## CHLRE_10g452450v5 (Uncharacterized protein) in Chlamydomonas reinhardtii

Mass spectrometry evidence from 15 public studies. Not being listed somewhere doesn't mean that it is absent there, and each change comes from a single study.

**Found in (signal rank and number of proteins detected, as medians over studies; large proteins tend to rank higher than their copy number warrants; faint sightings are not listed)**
  cultured cells: #350 of 2600 (13 studies, middle half 220 to 580)

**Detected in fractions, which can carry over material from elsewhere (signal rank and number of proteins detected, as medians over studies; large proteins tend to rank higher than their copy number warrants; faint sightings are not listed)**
  cultured cells, membranes: #80 of 1800 (1 study)
  thylakoids, BN-PAGE gel region: #110 of 820 (1 study)
  cultured cells, thylakoids: #280 of 2200 (1 study)

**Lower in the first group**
  very low CO2 (24 h) vs high CO2, in wild type [Chlamydomonas reinhardtii CC-4349 cells grown photoautotrophically]: 2× (n=6)
  very low CO2 (24 h) vs high CO2, in CP12 deletion mutant [Chlamydomonas reinhardtii CC-4349 cells grown photoautotrophically]: 1.7× (n=6)

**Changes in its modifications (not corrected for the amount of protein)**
  T1022 phosphorylation (CHLRE_10g452450v5): PetD ΔN vs wild type [Chlamydomonas reinhardtii cells]: 6× higher (n=4)